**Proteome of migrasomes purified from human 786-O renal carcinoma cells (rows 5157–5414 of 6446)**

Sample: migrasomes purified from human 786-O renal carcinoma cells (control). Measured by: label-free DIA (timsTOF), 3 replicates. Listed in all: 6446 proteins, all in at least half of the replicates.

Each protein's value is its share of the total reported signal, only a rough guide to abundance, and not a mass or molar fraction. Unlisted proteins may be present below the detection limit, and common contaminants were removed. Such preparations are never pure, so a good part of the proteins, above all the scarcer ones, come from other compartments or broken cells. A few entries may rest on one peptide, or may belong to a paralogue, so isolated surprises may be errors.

Symbol	Description	Abundance (ppm)
TCP11L1	T-complex protein 11-like protein 1	15
ANGPTL6	Angiopoietin-related protein 6	15
LRATD2	Protein LRATD2	15
VPS37A	Vacuolar protein sorting-associated protein 37A	15
TSPAN31	Tetraspanin-31	15
AK6	Adenylate kinase isoenzyme 6	15
UBXN4	UBX domain-containing protein 4	15
UBR1	E3 ubiquitin-protein ligase UBR1	15
EIF4E2	Eukaryotic translation initiation factor 4E type 2	15
CYP2C8	Cytochrome P450 2C8	15
ERMAP	Erythroid membrane-associated protein	15
SLC25A35	Solute carrier family 25 member 35	15
WDR91	WD repeat-containing protein 91	15
NCAPD3	Condensin-2 complex subunit D3	15
SHANK2	SH3 and multiple ankyrin repeat domains protein 2	15
ERCC3	General transcription and DNA repair factor IIH helicase/translocase subunit XPB	15
FRS2	Fibroblast growth factor receptor substrate 2	15
GTF3C5	General transcription factor 3C polypeptide 5	15
POLR2E	DNA-directed RNA polymerases I, II, and III subunit RPABC1	15
UBE2F	NEDD8-conjugating enzyme UBE2F	15
PHC2	Polyhomeotic-like protein 2	15
ARHGEF28	Rho guanine nucleotide exchange factor 28	15
ARVCF	Splicing regulator ARVCF	15
SYNJ2	Synaptojanin-2	15
PCBD2	Pterin-4-alpha-carbinolamine dehydratase 2	15
SPC25	Kinetochore protein Spc25	15
IK	Protein Red	15
JAK2	Tyrosine-protein kinase JAK2	15
PRMT9	Protein arginine N-methyltransferase 9	15
OSBP2	Oxysterol-binding protein 2	15
SHROOM3	Protein Shroom3	15
CKS1B	Cyclin-dependent kinases regulatory subunit 1	15
ZMAT2	Zinc finger matrin-type protein 2	15
DCAF8	DDB1- and CUL4-associated factor 8	15
BTBD10	BTB/POZ domain-containing protein 10	15
MKNK1	MAP kinase-interacting serine/threonine-protein kinase 1	15
POLR2L	DNA-directed RNA polymerases I, II, and III subunit RPABC5	15
KDM3B	Lysine-specific demethylase 3B	15
PANK3	Pantothenate kinase 3	15
ANKRD27	Ankyrin repeat domain-containing protein 27	15
TJAP1	Tight junction-associated protein 1	15
EFNB2	Ephrin-B2	15
VTI1A	Vesicle transport through interaction with t-SNAREs homolog 1A	15
HLTF	Helicase-like transcription factor	15
DAG1	Dystroglycan 1	15
HEPH	Hephaestin	15
SLTM	SAFB-like transcription modulator	15
MOCS2	Molybdopterin synthase catalytic subunit	15
NANP	N-acylneuraminate-9-phosphatase	15
ZNHIT6	Box C/D snoRNA protein 1	15
PRR5	Proline-rich protein 5	15
NRP2	Neuropilin-2	15
ARHGEF17	Rho guanine nucleotide exchange factor 17	15
MCC	Colorectal mutant cancer protein	15
SPOP	Speckle-type POZ protein	15
GIT2	ARF GTPase-activating protein GIT2	15
COG1	Conserved oligomeric Golgi complex subunit 1	15
LARP7	La-related protein 7	15
ALG6	Dolichyl pyrophosphate Man9GlcNAc2 alpha-1,3-glucosyltransferase	15
EXOSC6	Exosome complex component MTR3	15
MLH1	DNA mismatch repair protein Mlh1	15
RNMT	mRNA cap guanine-N(7) methyltransferase	15
UNK	RING finger protein unkempt homolog	15
PLXNA3	Plexin-A3	15
RRP7A	Ribosomal RNA-processing protein 7 homolog A	15
RAB2B	Ras-related protein Rab-2B	15
AGAP1	Arf-GAP with GTPase, ANK repeat and PH domain-containing protein 1	15
CD83	CD83 antigen	15
COG8	Conserved oligomeric Golgi complex subunit 8	15
NECAP1	Adaptin ear-binding coat-associated protein 1	15
RBMS1	RNA-binding motif, single-stranded-interacting protein 1	15
CGAS	Cyclic GMP-AMP synthase	15
CHST7	Carbohydrate sulfotransferase 7	15
FAM234B	Protein FAM234B	14
OTUD4	OTU domain-containing protein 4	14
CLK3	Dual specificity protein kinase CLK3	14
RECQL	ATP-dependent DNA helicase Q1	14
ANK3	Ankyrin-3	14
RB1CC1	RB1-inducible coiled-coil protein 1	14
RNF130	E3 ubiquitin-protein ligase RNF130	14
IQSEC1	IQ motif and SEC7 domain-containing protein 1	14
INPP5K	Inositol polyphosphate 5-phosphatase K	14
GTF2F2	General transcription factor IIF subunit 2	14
WWOX	WW domain-containing oxidoreductase	14
NUDCD2	NudC domain-containing protein 2	14
URM1	Ubiquitin-related modifier 1	14
EBNA1BP2	Probable rRNA-processing protein EBP2	14
SMARCA4	SWI/SNF-related matrix-associated actin-dependent regulator of chromatin subfamily A member 4	14
N4BP1	NEDD4-binding protein 1	14
RWDD2B	RWD domain-containing protein 2B	14
CLCN7	H(+)/Cl(-) exchange transporter 7	14
MTMR3	Phosphatidylinositol-3,5-bisphosphate 3-phosphatase MTMR3	14
SLC22A5	Organic cation/carnitine transporter 2	14
SUCO	SUN domain-containing ossification factor	14
NCF1	Neutrophil cytosol factor 1	14
DGKH	Diacylglycerol kinase eta	14
ADA	Adenosine deaminase	14
SZT2	KICSTOR complex protein SZT2	14
LEPROTL1	Leptin receptor overlapping transcript-like 1	14
TNFAIP8L1	Tumor necrosis factor alpha-induced protein 8-like protein 1	14
UBR2	E3 ubiquitin-protein ligase UBR2	14
UFC1	Ubiquitin-fold modifier-conjugating enzyme 1	14
PDSS1	All trans-polyprenyl-diphosphate synthase PDSS1	14
MRGBP	MRG/MORF4L-binding protein	14
LRRC42	Leucine-rich repeat-containing protein 42	14
YIPF6	Protein YIPF6	14
HECTD4	Probable E3 ubiquitin-protein ligase HECTD4	14
DBR1	Lariat debranching enzyme	14
USP46	Ubiquitin carboxyl-terminal hydrolase 46	14
AQR	RNA helicase aquarius	14
BOK	Bcl-2-related ovarian killer protein	14
ZFP36L1	mRNA decay activator protein ZFP36L1	14
TMED8	Protein TMED8	14
TMEM19	Transmembrane protein 19	14
PAQR4	Progestin and adipoQ receptor family member 4	14
BLOC1S5	Biogenesis of lysosome-related organelles complex 1 subunit 5	14
PRIM2	DNA primase large subunit	14
SIRT5	NAD-dependent protein deacylase sirtuin-5, mitochondrial	14
RRS1	Ribosome biogenesis regulatory protein homolog	14
CEP43	Centrosomal protein 43	14
AP1G2	AP-1 complex subunit gamma-like 2	14
OPHN1	Oligophrenin-1	14
STARD4	StAR-related lipid transfer protein 4	14
ATP10D	Phospholipid-transporting ATPase VD	14
WASHC3	WASH complex subunit 3	14
RPAP2	Putative RNA polymerase II subunit B1 CTD phosphatase RPAP2	14
NAV1	Neuron navigator 1	14
NUDT3	Diphosphoinositol polyphosphate phosphohydrolase 1	14
ZFYVE21	Zinc finger FYVE domain-containing protein 21	14
GJC1	Gap junction gamma-1 protein	14
CERT1	Ceramide transfer protein	14
PCSK5	Proprotein convertase subtilisin/kexin type 5	14
INTS3	Integrator complex subunit 3	14
ZMYM3	Zinc finger MYM-type protein 3	14
REEP4	Receptor expression-enhancing protein 4	14
GEMIN2	Gem-associated protein 2	14
CBL	E3 ubiquitin-protein ligase CBL	14
RASSF2	Ras association domain-containing protein 2	14
NUDT16	U8 snoRNA-decapping enzyme	14
AFAP1L1	Actin filament-associated protein 1-like 1	14
NIPBL	Nipped-B-like protein	14
LRBA	Lipopolysaccharide-responsive and beige-like anchor protein	14
RNPS1	RNA-binding protein with serine-rich domain 1	14
GGPS1	Geranylgeranyl pyrophosphate synthase	14
PLEKHH3	Pleckstrin homology domain-containing family H member 3	14
DTNB	Dystrobrevin beta	14
AGTPBP1	Cytosolic carboxypeptidase 1	14
RPAP3	RNA polymerase II-associated protein 3	14
TTC7A	Tetratricopeptide repeat protein 7A	14
NUF2	Kinetochore protein Nuf2	14
CHAC2	Glutathione-specific gamma-glutamylcyclotransferase 2	14
PDSS2	All trans-polyprenyl-diphosphate synthase PDSS2	14
ASB6	Ankyrin repeat and SOCS box protein 6	14
STAG1	Cohesin subunit SA-1	14
GRB10	Growth factor receptor-bound protein 10	14
PIGQ	Phosphatidylinositol N-acetylglucosaminyltransferase subunit Q	14
CUL7	Cullin-7	14
CCDC93	Coiled-coil domain-containing protein 93	14
NSUN3	tRNA (cytosine(34)-C(5))-methyltransferase, mitochondrial	14
SLC52A2	Solute carrier family 52, riboflavin transporter, member 2	14
FPGT	Fucose-1-phosphate guanylyltransferase	14
MED18	Mediator of RNA polymerase II transcription subunit 18	14
ETNK1	Ethanolamine kinase 1	14
CRYBG3	Very large A-kinase anchor protein	14
HAT1	Histone acetyltransferase type B catalytic subunit	14
CAMK1D	Calcium/calmodulin-dependent protein kinase type 1D	14
FOCAD	Focadhesin	14
PRICKLE3	Prickle planar cell polarity protein 3	14
HELLS	Lymphoid-specific helicase	14
PUS7	Pseudouridylate synthase 7 homolog	14
SDAD1	Protein SDA1 homolog	14
CCDC28A	Coiled-coil domain-containing protein 28A	14
MAST3	Microtubule-associated serine/threonine-protein kinase 3	14
GPM6A	Neuronal membrane glycoprotein M6-a	14
WDR41	WD repeat-containing protein 41	14
LLGL2	LLGL scribble cell polarity complex component 2	14
EPS8	Epidermal growth factor receptor kinase substrate 8	14
LRRC41	Leucine-rich repeat-containing protein 41	14
PRICKLE2	Prickle-like protein 2	14
ITSN2	Intersectin-2	14
YIPF3	Protein YIPF3	14
PRPF3	U4/U6 small nuclear ribonucleoprotein Prp3	14
UTP15	U3 small nucleolar RNA-associated protein 15 homolog	14
PPP1R12C	Protein phosphatase 1 regulatory subunit 12C	14
AP3B1	AP-3 complex subunit beta-1	14
TTPAL	Alpha-tocopherol transfer protein-like	14
NEMF	Ribosome quality control complex subunit NEMF	14
ST3GAL4	CMP-N-acetylneuraminate-beta-galactosamide-alpha-2,3-sialyltransferase 4	14
ELOVL7	Very long chain fatty acid elongase 7	14
LENG8	Leukocyte receptor cluster member 8	14
CWC22	Pre-mRNA-splicing factor CWC22 homolog	13
GNG2	Guanine nucleotide-binding protein G(I)/G(S)/G(O) subunit gamma-2	13
CTH	Cystathionine gamma-lyase	13
VCPKMT	Protein N-lysine methyltransferase METTL21D	13
PTTG1	Securin	13
IFT25	Intraflagellar transport protein 25 homolog	13
DNAJC15	DnaJ homolog subfamily C member 15	13
DICER1	Endoribonuclease Dicer	13
LARGE1	Xylosyl- and glucuronyltransferase LARGE1	13
SLC35A1	CMP-sialic acid transporter	13
CLIP2	CAP-Gly domain-containing linker protein 2	13
GULP1	PTB domain-containing engulfment adapter protein 1	13
COG7	Conserved oligomeric Golgi complex subunit 7	13
ACSBG2	Long-chain-fatty-acid--CoA ligase ACSBG2	13
APOBEC3C	DNA dC->dU-editing enzyme APOBEC-3C	13
CDH13	Cadherin-13	13
CP	Ceruloplasmin	13
RIN2	Ras and Rab interactor 2	13
GAB1	GRB2-associated-binding protein 1	13
PYM1	Partner of Y14 and mago	13
TCTN3	Tectonic-3	13
GALNT18	Polypeptide N-acetylgalactosaminyltransferase 18	13
METTL1	tRNA (guanine-N(7)-)-methyltransferase	13
YAE1	Protein YAE1 homolog	13
TSC1	Hamartin	13
CTU2	Cytoplasmic tRNA 2-thiolation protein 2	13
IRS1	Insulin receptor substrate 1	13
DDX46	Probable ATP-dependent RNA helicase DDX46	13
BRD2	Bromodomain-containing protein 2	13
FERMT1	Fermitin family homolog 1	13
TLE3	Transducin-like enhancer protein 3	13
GAA	Lysosomal alpha-glucosidase	13
GRAMD2B	GRAM domain-containing protein 2B	13
TRIM71	E3 ubiquitin-protein ligase TRIM71	13
COMMD4	COMM domain-containing protein 4	13
TMEM106C	Transmembrane protein 106C	13
DDX54	ATP-dependent RNA helicase DDX54	13
RNF145	RING finger protein 145	13
ATG14	Beclin 1-associated autophagy-related key regulator	13
NUP153	Nuclear pore complex protein Nup153	13
TSC22D3	TSC22 domain family protein 3	13
PLEKHG3	Pleckstrin homology domain-containing family G member 3	13
TLR6	Toll-like receptor 6	13
APCDD1L	Protein APCDD1-like	13
TP53I11	Tumor protein p53-inducible protein 11	13
DDX55	ATP-dependent RNA helicase DDX55	13
BLOC1S3	Biogenesis of lysosome-related organelles complex 1 subunit 3	13
GTF3C3	General transcription factor 3C polypeptide 3	13
UBLCP1	Ubiquitin-like domain-containing CTD phosphatase 1	13
CUTC	Copper homeostasis protein cutC homolog	13
AHCYL2	Adenosylhomocysteinase 3	13
DIXDC1	Dixin	13
DIS3L	DIS3-like exonuclease 1	13
MAEA	E3 ubiquitin-protein transferase MAEA	13
RETN	Resistin	13
DOCK9	Dedicator of cytokinesis protein 9	13
UBE2A	Ubiquitin-conjugating enzyme E2 A	13
PPP1R14C	Protein phosphatase 1 regulatory subunit 14C	13
SEPTIN6	Septin-6	13
RAB30	Ras-related protein Rab-30	13
LHPP	Phospholysine phosphohistidine inorganic pyrophosphate phosphatase	13
MCRIP1	Mapk-regulated corepressor-interacting protein 1	13
GRWD1	Glutamate-rich WD repeat-containing protein 1	13
ARHGEF35	Rho guanine nucleotide exchange factor 35	13
INPP4B	Inositol polyphosphate 4-phosphatase type II	13
STRBP	Spermatid perinuclear RNA-binding protein	13
EIF1B	Eukaryotic translation initiation factor 1b	13
UCKL1	Uridine-cytidine kinase-like 1	13